Protein content of formalin-fixed paraffin-embedded rat leg muscle extracted with the Heat n' Beat method [1-245 of 3438]

Skeletal muscle from the rat leg was formalin-fixed, embedded in paraffin, deparaffinised and extracted with the Heat n' Beat protocol. The digest was analysed by label-free data-independent acquisition mass spectrometry. This tissue is one of several used to compare extraction methods for archival fixed samples.

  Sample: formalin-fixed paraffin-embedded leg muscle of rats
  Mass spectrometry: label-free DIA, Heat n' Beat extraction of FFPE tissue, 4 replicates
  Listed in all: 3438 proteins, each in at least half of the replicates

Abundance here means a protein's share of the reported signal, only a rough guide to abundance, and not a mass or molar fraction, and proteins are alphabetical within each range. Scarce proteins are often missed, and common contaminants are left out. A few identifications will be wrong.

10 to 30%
Acta1.

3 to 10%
Ckm.

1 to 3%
Aldoart2 (Fructose-bisphosphate aldolase); Atp2a1 (Sarcoplasmic/endoplasmic reticulum calcium ATPase 1); ENSRNOG00000068856; Myh2 (Myosin-2); Myh4 (Myosin-4); Myh8 (Myosin heavy chain 8); Myl1 (Myosin light chain 1/3, skeletal muscle isoform); Pvalb (Parvalbumin alpha); Pygm (Alpha-1,4 glucan phosphorylase); Tpm2 (Tropomyosin beta chain).

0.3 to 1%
AABR07025010.1 (glyceraldehyde-3-phosphate dehydrogenase (phosphorylating)); Actb (Actin, cytoplasmic 1); Aldoa (Fructose-bisphosphate aldolase A); Atp5f1a (ATP synthase F(1) complex subunit alpha, mitochondrial); Atp5f1b (ATP synthase F(1) complex catalytic subunit beta, mitochondrial); Casq1 (Calsequestrin-1); Col1a1 (Collagen alpha-1(I) chain); Col1a2 (Collagen type I alpha 2 chain); Col5a2 (Collagen type V alpha 2 chain); Eno3 (Beta-enolase); ENSRNOG00000068792; ENSRNOG00000069655; Gapdh-ps17 (glyceraldehyde-3-phosphate dehydrogenase (phosphorylating)); H2az1 (Histone H2A.Z); H2bc1 (Histone H2B type 1-A); H4c2 (Histone H4); Hist2h3c2; Ldha (L-lactate dehydrogenase A chain); LOC134480898 (Glyceraldehyde-3-phosphate dehydrogenase); Myh1 (Uncharacterized protein); Myl11 (Myosin regulatory light chain 11); Myl4 (Myosin light chain 4); Pgam2 (Phosphoglycerate mutase 2).
Pkm (Pyruvate kinase); Tnnt3 (Troponin T, fast skeletal muscle); Tpi1 (Triosephosphate isomerase); Tpm3 (Tropomyosin alpha-3 chain).

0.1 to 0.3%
Actn2; Actn3; Aldob; Atp2a2; Atp2a3; Ca3; Eef1a1; Fhl1; Flnc; H1f2; H2bc18; H2bu1; Hbb-b1; Hsc70-ps1; Hspa2; Ldb3; Mb; Mdh1; Mdh2; Mt-co2; Mybpc1; Mybpc2; Myh7; Myl3; Myom2; Pgk1; Tnnc2.
Tnni2; Ttn; Ubbl1; Ubcl1.

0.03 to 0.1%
Acaa2; Aco2; Actg2; Adss1; Agl; Ahnak; Ak1; Alb; Aldoc; Ampd1; Apobec2.
Atp5f1d; Atp5po; Bin1; Capza2; Ckmt2; Col2a1; Col6a1; Col6a2; Col6a3; Cox5a; Cox5b.
Cryab; Dcn; Des; Dlat; Dlst; Eef2; Eno1; Fabp3; Fabp4; Fbp1; Gapdh.
Got1; Got2; Gpd1; Gpi; H1-1; H2ac18; Hba-a1; Hint1; Hsp90aa1; Hsp90ab1; Hspa5.
Hspa8-ps23; Hspb1; Hspb6; Klhl41; Ldhb; Lgals1; LOC497940; Lum; Mybph; Myh13; Myh6.
Myl2; Myl6; Myom1; Myot; Myoz1; Ndufs1; Ndufv2; Neb; Nme2; Oscp1; Park7.
Pdha1; Pdhb; Pdlim3; Pdlim5; Pdlim7; Pfkm; Pfn1; Pgm1; Plec; Ppia; Prdx1.
Rgs12; Rpl22; Rpl23a; Rps27a-ps28; Rps28; Rps3; Rps4x; Ryr1; Slc25a4; Sod1; Srl.
Tf; Tnni1; Tnnt1; Tpm1; Tpm4; Tuba4a; Tubb4b; Tubb5; Uqcrc1; Uqcrc2; Vdac1.
Vdac3; Ywhag.

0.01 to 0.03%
Acadl; Akr1b1; Anxa6; Atp1a2; Atp5f1c; Atp5f1e; Atp5me; Atp5mf; Atp5pb; Atp5pd; Atp5pf; Calr; Cavin1; Cfl1; Cfl2; Ckb; Col14a1; Cox6c2.
Cs; Eef1g; Etfa; Fkbp1a; Flna; Gstm2; Gyg1; H1-5; Hnrnpa2b1; Hspa1a; Hspd1; Hspe1; Hspg2; Idh2; Idh3a; Ldhal6b; Lmna; Lmnb2.
Myh9; Ndrg2; Nipsnap2; Ogdh; Ogn; Pebp1; Pgam1; Prdx2; Rpl13; Rpl15; Rpl18; Rpl26; Rpl27a; Rpl35al6; Rpl4; Rpl6; Rpl7; Rpl7a.
Rpl8; Rpl9; Rplp2; Rps26; Rps5; Rps8; Rps9; Rpsa; Sdha; Synpo2l; Tmsb4x; Ttr; Tuba1c; Ube2v1; Ugp2; Uqcrfs1; Vdac2; Vim.
Ywhae; Ywhaz.

Skeletal actin, creatine kinase M, parvalbumin and the fast myosin heavy chains Myh4 and Myh2, together with the developmental isoform Myh8, lead the list, along with glycolytic enzymes such as muscle glycogen phosphorylase, beta-enolase and phosphoglycerate mutase 2. This pattern suggests a largely fast, glycolytic fibre composition. Type I collagen chains come from the connective tissue around the fibres.